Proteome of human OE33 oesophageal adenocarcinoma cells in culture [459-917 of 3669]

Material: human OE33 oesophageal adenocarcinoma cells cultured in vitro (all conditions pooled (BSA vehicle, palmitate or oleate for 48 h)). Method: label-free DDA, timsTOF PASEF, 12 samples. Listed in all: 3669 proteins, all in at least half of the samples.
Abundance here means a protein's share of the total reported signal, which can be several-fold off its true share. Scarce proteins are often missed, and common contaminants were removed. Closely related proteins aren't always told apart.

Rank	Gene name	Share (%)	Found in
459	APMAP	0.046	12/12
460	ERP44	0.045	12/12
461	RPL23A	0.045	12/12
462	RAB1B/RAB1C	0.045	12/12
463	CBR1	0.045	12/12
464	ATXN2L	0.045	12/12
465	YWHAQ	0.045	12/12
466	KRT18	0.045	12/12
467	NSDHL	0.045	12/12
468	TALDO1	0.045	12/12
469	NUTF2	0.044	12/12
470	NUP210	0.044	12/12
471	SORD	0.044	12/12
472	PAFAH1B3	0.044	12/12
473	HNRNPDL	0.044	12/12
474	PTPN1	0.044	12/12
475	TGM2	0.044	12/12
476	RAB6A	0.044	12/12
477	RPS25	0.044	12/12
478	PPIB	0.044	12/12
479	TPD52L2	0.044	12/12
480	CAT	0.044	12/12
481	VAT1	0.044	12/12
482	PSMB1	0.043	12/12
483	LAP3	0.043	12/12
484	BAIAP2L1	0.043	12/12
485	EHD1	0.043	12/12
486	RPS5	0.043	12/12
487	ATP5F1A	0.043	12/12
488	ARL8B	0.043	12/12
489	LSM4	0.043	12/12
490	ACTL8	0.043	12/12
491	EPRS1	0.043	12/12
492	RPL13	0.043	12/12
493	VPS26A	0.043	12/12
494	RPL37A	0.042	12/12
495	TRAP1	0.042	12/12
496	ARHGDIB	0.042	12/12
497	PSAP	0.042	12/12
498	CAST	0.042	12/12
499	GSTO1	0.042	12/12
500	FHOD3	0.042	12/12
501	GTPBP4	0.042	12/12
502	POU2F1	0.042	12/12
503	TOMM22	0.042	12/12
504	MCM7	0.042	12/12
505	NCEH1	0.042	12/12
506	MYO18A	0.042	12/12
507	PSME1	0.041	12/12
508	PCNP	0.041	12/12
509	FABP5	0.041	12/12
510	API5	0.041	12/12
511	OXSR1	0.041	12/12
512	TMED2	0.041	12/12
513	XRCC5	0.041	12/12
514	PPP2R1A	0.041	12/12
515	NDUFA8	0.041	12/12
516	KPNA4	0.041	12/12
517	GSN	0.041	12/12
518	STK26	0.041	12/12
519	MYL6	0.041	12/12
520	UGP2	0.041	12/12
521	IQGAP1	0.041	12/12
522	NONO	0.041	12/12
523	ATP2A2	0.041	12/12
524	NDUFB9	0.041	12/12
525	SEC61A1	0.041	12/12
526	RPL12	0.04	12/12
527	FBL	0.04	12/12
528	CAPN1	0.04	12/12
529	UQCRB	0.04	12/12
530	NPEPPS	0.04	12/12
531	PSMD6	0.04	12/12
532	UBA6	0.04	12/12
533	DYNC1I2	0.04	12/12
534	CSTB	0.04	12/12
535	HSDL2	0.04	12/12
536	PPP1CC	0.04	12/12
537	AK2	0.04	12/12
538	RBM39	0.04	12/12
539	PCMT1	0.04	12/12
540	PSMD3	0.04	12/12
541	SUPT16H	0.04	12/12
542	FDPS	0.039	12/12
543	EEF1E1	0.039	12/12
544	VARS1	0.039	12/12
545	RRBP1	0.039	12/12
546	NQO1	0.039	12/12
547	FAM83H	0.039	12/12
548	CASP8	0.039	12/12
549	TRA2B	0.039	12/12
550	NANS	0.039	12/12
551	NEDD8	0.039	12/12
552	ENOPH1	0.039	12/12
553	FLOT2	0.039	12/12
554	SEPTIN7	0.039	12/12
555	ACTN1	0.038	12/12
556	PAICS	0.038	12/12
557	MRPL44	0.038	12/12
558	NFATC2IP	0.038	12/12
559	CDC73	0.038	12/12
560	RBM4/RBM4B	0.038	12/12
561	PICALM	0.038	12/12
562	CKAP4	0.038	12/12
563	NDRG3	0.038	12/12
564	AIMP1	0.037	12/12
565	DSP	0.037	12/12
566	EIF3B	0.037	12/12
567	RPE	0.037	12/12
568	HSD17B10	0.037	12/12
569	ATR	0.037	12/12
570	LARS1	0.037	12/12
571	SND1	0.037	12/12
572	CHMP4B	0.037	12/12
573	COQ6	0.037	12/12
574	DCTPP1	0.037	12/12
575	POLE3	0.037	12/12
576	SLC25A5	0.037	12/12
577	CORO1B	0.037	12/12
578	H2AC4/H2AC25	0.037	12/12
579	UBE2L3	0.037	12/12
580	UQCRC2	0.037	12/12
581	SEC23B	0.036	12/12
582	RNPS1	0.036	12/12
583	TNPO1	0.036	12/12
584	NHERF2	0.036	12/12
585	PUS7	0.036	12/12
586	COPS7A	0.036	12/12
587	SRSF9	0.036	12/12
588	KHSRP	0.036	12/12
589	SHMT2	0.036	12/12
590	PARP1	0.036	12/12
591	AARS1	0.036	12/12
592	IDH3B	0.036	12/12
593	ILF3	0.036	12/12
594	SNRNP200	0.036	12/12
595	HINT3	0.036	12/12
596	SNRPD3	0.035	12/12
597	CDH1	0.035	12/12
598	RPL35A	0.035	12/12
599	PDXDC1	0.035	12/12
600	SLC25A1	0.035	12/12
601	COPB1	0.035	12/12
602	RCC1	0.035	12/12
603	ARL1	0.035	12/12
604	EMD	0.035	12/12
605	TXNRD1	0.035	12/12
606	APOL2	0.035	12/12
607	PTPRS	0.035	12/12
608	NSFL1C	0.034	12/12
609	SPIN1	0.034	12/12
610	FARSA	0.034	12/12
611	IDH2	0.034	12/12
612	HADHB	0.034	12/12
613	ARCN1	0.034	12/12
614	ACO1	0.034	12/12
615	FARSB	0.034	12/12
616	G3BP2	0.034	12/12
617	SQSTM1	0.034	12/12
618	ELAVL1	0.034	12/12
619	CCT7	0.034	12/12
620	IARS1	0.034	12/12
621	SDHA	0.034	12/12
622	MCCC2	0.034	12/12
623	CYB5R3	0.034	12/12
624	TLN1	0.034	12/12
625	ITGA2	0.033	12/12
626	ACTR2	0.033	12/12
627	ALDH2	0.033	12/12
628	RPS4X/RPS4Y1	0.033	12/12
629	EIF1AX/EIF1AY	0.033	12/12
630	VMP1	0.033	12/12
631	PRKAG2	0.033	12/12
632	RARS1	0.033	12/12
633	AP2B1	0.033	12/12
634	TRIM25	0.033	12/12
635	DNAJB11	0.033	12/12
636	PSMC6	0.033	12/12
637	PITPNB	0.033	12/12
638	UBA2	0.033	12/12
639	RPS6	0.033	12/12
640	TJP2	0.033	12/12
641	THEM6	0.033	12/12
642	HDAC2	0.032	12/12
643	PRPF3	0.032	12/12
644	IMMT	0.032	12/12
645	U2AF2	0.032	12/12
646	SPATS2L	0.032	12/12
647	KARS1	0.032	12/12
648	GON7	0.032	12/12
649	SNRPD2	0.032	12/12
650	EIF3G	0.032	12/12
651	PSMA2	0.032	12/12
652	ITPR3	0.032	12/12
653	VCL	0.032	12/12
654	DARS1	0.032	12/12
655	EPCAM	0.032	12/12
656	RMDN2	0.032	12/12
657	BSG	0.032	12/12
658	FILIP1L	0.032	7/12
659	AK1	0.032	12/12
660	DDX18	0.032	12/12
661	APPL1	0.032	12/12
662	NDRG1	0.031	12/12
663	SMS	0.031	12/12
664	NUCB1	0.031	12/12
665	CAPZB	0.031	12/12
666	BLVRB	0.031	12/12
667	PSMD7	0.031	12/12
668	SNRPE	0.031	12/12
669	WDR1	0.031	12/12
670	GLMN	0.031	12/12
671	TOMM34	0.031	12/12
672	OAT	0.031	12/12
673	HYOU1	0.031	12/12
674	PPP1R14B/LIMK2	0.031	12/12
675	QARS1	0.031	12/12
676	PYGL	0.031	12/12
677	RAB2A	0.031	12/12
678	PEA15	0.031	12/12
679	PLIN2	0.031	12/12
680	PSMD1	0.03	12/12
681	GLS	0.03	12/12
682	NOP56	0.03	12/12
683	PDCD6IP	0.03	12/12
684	RPS26/RPS26P11	0.03	12/12
685	CTSB	0.03	12/12
686	PRKACA/PRKACB	0.03	12/12
687	HNRNPR	0.03	12/12
688	SKP1	0.03	12/12
689	PREP	0.03	12/12
690	EIF3H	0.03	12/12
691	ISG15	0.03	12/12
692	DYNLRB1	0.03	12/12
693	RAD23B	0.03	12/12
694	STAT6	0.03	12/12
695	ADSS2	0.03	12/12
696	MCU	0.03	12/12
697	UGGT1	0.03	12/12
698	BCLAF1	0.03	12/12
699	CDK2	0.03	12/12
700	GLG1	0.03	12/12
701	PPP3CA/PPP3CB	0.03	12/12
702	HERC4	0.029	12/12
703	DDX52	0.029	12/12
704	KLK6	0.029	12/12
705	SCRN1	0.029	12/12
706	BLVRA	0.029	12/12
707	PPIF	0.029	12/12
708	MOGS	0.029	12/12
709	SBDS	0.029	12/12
710	ACO2	0.029	12/12
711	PSMD13	0.029	12/12
712	SRI	0.029	12/12
713	CALB2	0.029	12/12
714	SF3B3	0.029	12/12
715	DAZAP1	0.029	12/12
716	SEPHS1	0.029	12/12
717	CHORDC1	0.029	12/12
718	PSMA3	0.029	12/12
719	GET3	0.029	12/12
720	EIF4A2	0.029	12/12
721	TAGLN2	0.029	12/12
722	TAF15	0.029	12/12
723	PCYOX1	0.028	12/12
724	TFRC	0.028	12/12
725	ASS1	0.028	12/12
726	PLS1	0.028	12/12
727	AHSA1	0.028	12/12
728	DHX15	0.028	12/12
729	NAA10	0.028	12/12
730	COX5A	0.028	12/12
731	XPO1	0.028	12/12
732	SMC1A	0.028	12/12
733	ADNP	0.028	12/12
734	DCXR	0.028	12/12
735	SRSF7	0.028	12/12
736	PDAP1	0.028	12/12
737	PSMC4	0.028	12/12
738	TARS1	0.028	12/12
739	GCN1	0.028	12/12
740	RNF213	0.028	12/12
741	ERAP2	0.028	12/12
742	BRIX1	0.028	12/12
743	DOCK4	0.028	12/12
744	HNRNPH3	0.028	12/12
745	DNAJA1	0.028	12/12
746	EIF4E	0.028	12/12
747	MAT2A	0.028	12/12
748	SRP9	0.028	12/12
749	PSMC1	0.028	12/12
750	ACADSB	0.028	12/12
751	EDF1	0.028	12/12
752	CAP1	0.028	12/12
753	ATP1A1	0.027	12/12
754	GALNT3	0.027	12/12
755	EIF3A	0.027	12/12
756	CYC1	0.027	12/12
757	EIF4A3	0.027	12/12
758	MPST	0.027	12/12
759	HADHA	0.027	12/12
760	YARS1	0.027	12/12
761	HINT2	0.027	12/12
762	FDFT1	0.027	12/12
763	RPL19	0.027	12/12
764	IDI1	0.027	12/12
765	BCAS2	0.027	12/12
766	NSF	0.027	12/12
767	SYNE2	0.027	12/12
768	MAGOHB/MAGOH	0.027	12/12
769	CMPK1	0.027	12/12
770	SLC25A13	0.027	12/12
771	AIFM1	0.027	12/12
772	EIF4G2	0.027	12/12
773	WARS1	0.027	12/12
774	TECR	0.027	12/12
775	EIF2B1	0.027	12/12
776	COPS4	0.027	12/12
777	ALDOC	0.026	12/12
778	ANXA7	0.026	12/12
779	TST	0.026	12/12
780	TMEM209	0.026	12/12
781	PSMC5	0.026	12/12
782	ACLY	0.026	12/12
783	AKAP8L	0.026	12/12
784	BTF3	0.026	12/12
785	GMPS	0.026	12/12
786	TMEM205	0.026	12/12
787	PFKL	0.026	12/12
788	COPB2	0.026	12/12
789	MYO5C	0.026	12/12
790	EWSR1	0.026	12/12
791	RALY	0.026	12/12
792	DDX46	0.026	12/12
793	LIMA1	0.026	12/12
794	MYH14	0.026	12/12
795	GARS1	0.026	12/12
796	EFTUD2	0.026	12/12
797	PRDX4	0.026	12/12
798	RCC2	0.026	12/12
799	ACAT1	0.026	12/12
800	ARHGAP1	0.026	12/12
801	LBR	0.025	12/12
802	LRRFIP1	0.025	12/12
803	DKC1	0.025	12/12
804	OAS1	0.025	12/12
805	DFFA	0.025	12/12
806	APRT	0.025	12/12
807	UQCR10	0.025	12/12
808	HLA-B	0.025	12/12
809	MYO1C	0.025	12/12
810	ATL3	0.025	12/12
811	ACSL3	0.025	12/12
812	METAP1	0.025	12/12
813	CRKL	0.025	12/12
814	NUP153	0.025	12/12
815	H1-1	0.025	12/12
816	EXOC4	0.025	12/12
817	SLC7A5	0.025	12/12
818	TKFC	0.025	12/12
819	VPS33A	0.025	12/12
820	CLINT1	0.025	12/12
821	RPS29	0.025	12/12
822	HMGN2	0.025	12/12
823	DDT/DDTL	0.025	12/12
824	LGALS3BP	0.025	12/12
825	NASP	0.025	12/12
826	MTHFD1	0.025	12/12
827	SF3B2	0.025	12/12
828	OSBP	0.025	12/12
829	ATP5PB	0.025	12/12
830	HSD17B7	0.024	12/12
831	PGM1	0.024	12/12
832	PPL	0.024	12/12
833	ACBD3	0.024	12/12
834	BTF3L4	0.024	12/12
835	SLC25A3	0.024	12/12
836	NAPRT	0.024	12/12
837	SLC25A10	0.024	12/12
838	OGDH	0.024	12/12
839	EXOC1	0.024	12/12
840	LAMTOR5	0.024	12/12
841	TMOD3	0.024	12/12
842	UBXN4	0.024	12/12
843	HMGB2	0.024	12/12
844	FAM50A	0.024	12/12
845	CTBP2	0.024	12/12
846	CSNK2A1/CSNK2A3	0.024	12/12
847	EIF3J	0.024	12/12
848	LMNB2	0.024	12/12
849	ETF1	0.024	12/12
850	RBM8A	0.024	12/12
851	MIEN1	0.024	12/12
852	GDI1	0.024	12/12
853	HDHD5	0.024	12/12
854	EDC4	0.024	12/12
855	LYPLA1	0.024	12/12
856	STRAP	0.024	12/12
857	TWF2	0.023	12/12
858	DPP3	0.023	12/12
859	POR	0.023	12/12
860	SYAP1	0.023	12/12
861	DIAPH1	0.023	12/12
862	CNBP	0.023	12/12
863	PSAT1	0.023	12/12
864	SLC3A2	0.023	12/12
865	BROX	0.023	12/12
866	MYO6	0.023	12/12
867	DCTN1	0.023	12/12
868	PTK2	0.023	12/12
869	PSMB5	0.023	12/12
870	PTRH2	0.023	12/12
871	INPP4B	0.023	12/12
872	RSL1D1	0.023	12/12
873	SRRT	0.023	12/12
874	ACAA2	0.023	12/12
875	DYNLL2	0.023	12/12
876	ASCC1	0.023	12/12
877	LAMA5	0.023	12/12
878	STK4	0.023	12/12
879	EIF2AK2	0.023	12/12
880	CDC42	0.023	12/12
881	CDV3	0.023	12/12
882	EIF3L	0.023	12/12
883	EIF2S2	0.023	12/12
884	PSMD12	0.023	12/12
885	VPS4B	0.023	12/12
886	RBX1	0.023	12/12
887	CAB39	0.023	12/12
888	YKT6	0.023	12/12
889	RNASET2	0.023	12/12
890	SEPTIN9	0.023	12/12
891	ARFGAP2	0.023	12/12
892	ELOC	0.023	12/12
893	SMARCC2	0.023	12/12
894	SAR1A	0.022	12/12
895	BUB3	0.022	12/12
896	TPD52	0.022	12/12
897	RPL18A	0.022	12/12
898	SF3A1	0.022	12/12
899	MOB4	0.022	12/12
900	MAPK1	0.022	12/12
901	PDCD6	0.022	12/12
902	ANK3	0.022	12/12
903	USP7	0.022	12/12
904	PYCR1	0.022	12/12
905	HEXB	0.022	12/12
906	FAU	0.022	12/12
907	WNK1	0.022	11/12
908	GOLM1	0.022	12/12
909	NUP205	0.022	12/12
910	ZGPAT	0.022	12/12
911	RBM47	0.022	12/12
912	DOCK10	0.022	12/12
913	SF3B1	0.022	12/12
914	CSRP1	0.022	12/12
915	STAP2	0.022	12/12
916	HMGCS1	0.022	12/12
917	PGM2	0.022	12/12